## Intracellular metabolites of human BT-474 breast cancer cells after 24 h of 40 µM rotenone

Human BT-474 breast cancer cells in RPMI-1640 with dialyzed serum were treated with 40 µM rotenone or DMSO vehicle for 24 hours, and intracellular polar metabolites were profiled by targeted HILIC mass spectrometry. Rotenone binds respiratory Complex I and stops it from oxidizing NADH. This shifts the cellular redox balance toward NADH and limits TCA cycle activity.

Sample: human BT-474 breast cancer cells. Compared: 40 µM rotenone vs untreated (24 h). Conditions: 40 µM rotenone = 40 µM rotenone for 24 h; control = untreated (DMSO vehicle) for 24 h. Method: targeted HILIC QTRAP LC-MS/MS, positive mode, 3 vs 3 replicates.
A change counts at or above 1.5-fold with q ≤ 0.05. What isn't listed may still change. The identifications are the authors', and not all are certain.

Of 37 compounds compared, 13 were higher and 4 lower in “40 µM rotenone” than in “control”.

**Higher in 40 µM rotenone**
molecule	factor	q
Lysine	5.5x	1e-05
Citrulline	3.3x	1e-05
NADH	2.9x	0.0004
Valine	2.3x	1e-05
Threonine	2.1x	0.0004
Histidine	2.1x	3e-05
Tryptophan	2x	3e-05
Leucine	2x	8e-05
Isoleucine	1.8x	8e-05
Tyrosine	1.8x	0.0001
Cysteine	1.7x	0.005
Folic acid	1.6x	0.003
Glutamine	1.5x	8e-05

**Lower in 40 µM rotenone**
compound	factor	q
Malonyl-CoA	3.7x	1e-05
Myristoyl-CoA	1.8x	0.02
Pantothenic acid	1.7x	4e-05
NAD+	1.6x	8e-05

Cells carry more NADH and less NAD+, as expected when Complex I is blocked. Several essential amino acids are higher, led by lysine, valine and threonine. Malonyl-CoA and myristoyl-CoA, intermediates of fatty acid synthesis, are lower.